## Lipids of mouse white adipose tissue after sham surgery, negative-ion LC-MS

Mice underwent sham surgery as controls for the cecal ligation and puncture model of sepsis. They received the same saline and imipenem/cilastatin antibiotic as septic animals, plus oral gavage with drinking water only, and white adipose tissue was harvested after perfusion 24 hours later. Lipids were extracted from the pellet left over after a semipolar extraction and measured by reversed-phase LC-MS in negative ion mode.

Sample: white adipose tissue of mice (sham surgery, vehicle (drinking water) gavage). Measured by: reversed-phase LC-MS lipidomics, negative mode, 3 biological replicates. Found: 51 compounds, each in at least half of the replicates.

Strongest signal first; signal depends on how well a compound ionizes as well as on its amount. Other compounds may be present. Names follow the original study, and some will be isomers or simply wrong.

- PE O-16:1_20:4
- PE 38:4
- PE 18:0_18:1
- PE 18:0_20:5
- PE 18:2_18:2
- PE O-14:1_18:1
- PE O-16:1_22:4
- PE O-14:1_22:6
- LPE 18:2
- PE O-18:1/18:1
- PE O-18:1_22:6
- PS 20:3_20:3
- PE 20:1_18:2
- PE O-18:2_22:6
- PE 16:0_22:4
- PE 19:1_19:2
- Cer 18:2;O2/24:1
- CL 18:2_18:2_18:2_18:2
- PS 18:1_18:1
- PE O-18:1_18:2
- LPE 18:0
- CL 18:1_18:2_18:2_18:2
- CL 16:1_18:1_18:1_18:2
- PS 18:0_22:4
- CL 18:1_18:2_18:1_18:2
- FA 18:2
- PE O-18:1_22:5
- FA 18:1
- Cer 18:2;O2/16:0
- PE 18:0_22:5
- LPE 22:6
- PI 36:3
- PI 18:0_22:6
- CL 16:1_18:2_18:2_18:2
- PE O-15:1_22:6
- FA 22:6
- PI 16:0_22:6
- CL 18:1_18:1_18:1_18:2
- PE O-42:7
- CL 16:1_18:2_18:1_18:2
- ST 27:1;O;S
- PS 33:0
- PC O-34:5
- FA 16:0
- PI 34:3
- CL 74:10
- CL 18:1_18:1_18:1_18:1
- CL 68:6
- LPE O-18:2
- PS 43:4
- FA 22:5

Negative-mode detection does not capture triacylglycerols, the main storage lipid of fat cells, so the list is dominated by phospholipids. Ether-linked phosphatidylethanolamines such as PE O-16:1_20:4 are prominent. Cardiolipins rich in linoleoyl (18:2) chains reflect the tissue's mitochondria.